3-keto-disaccharide hydrolase (BT_2157) in Bacteroides thetaiotaomicron

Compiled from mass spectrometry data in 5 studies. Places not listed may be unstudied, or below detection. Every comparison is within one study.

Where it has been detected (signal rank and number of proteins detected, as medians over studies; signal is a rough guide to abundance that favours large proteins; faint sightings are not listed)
* cultured cells (Bacteroides thetaiotaomicron with Agathobacter rectalis) — rank 150 of 2000 (1 study)
* cultured cells — rank 210 of 1900 (4 studies, 82 to 310)

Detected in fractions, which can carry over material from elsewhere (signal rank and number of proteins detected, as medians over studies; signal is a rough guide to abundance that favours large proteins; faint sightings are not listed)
* cultured cells, membranes — rank 55 of 3200 (1 study)

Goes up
* rokA (glucokinase) deletion vs wild type — whole cells of Bacteroides thetaiotaomicron VPI-5482 — 8.4-fold (n=5)
* rokA deletion in ppGpp0 background vs ppGpp0 alone — whole cells of Bacteroides thetaiotaomicron VPI-5482 — 8-fold (n=6)

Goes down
* egg-white protein vs yeast protein as sole carbon source — Bacteroides thetaiotaomicron VPI-5482 cultures in minimal medium — 3.4-fold (n=4)